Mus musculus H2afj – Histone H2A [A0A0N4SV66]

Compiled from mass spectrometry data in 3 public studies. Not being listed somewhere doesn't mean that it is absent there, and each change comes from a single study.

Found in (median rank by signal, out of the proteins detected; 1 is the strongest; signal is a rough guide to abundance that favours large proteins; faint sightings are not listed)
- tendon — no. 27 of 2300 (1 study)

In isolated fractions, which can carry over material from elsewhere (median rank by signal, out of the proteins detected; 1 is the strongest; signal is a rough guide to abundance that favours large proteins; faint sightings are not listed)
- K7M2 cells, extracellular vesicles — no. 1 of 700 (1 study)
- 67NR cells, extracellular vesicles — no. 23 of 510 (1 study)
- Melan-A cells, extracellular vesicles — no. 38 of 830 (1 study)
- B16-F10 cells, extracellular vesicles — no. 200 of 1300 (1 study)

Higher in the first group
- liver of LAP-tTA/tetO-MYC mice | MYC-driven hepatocellular carcinoma (MYC on) vs normal liver (MYC off) | 4.3x (n=9)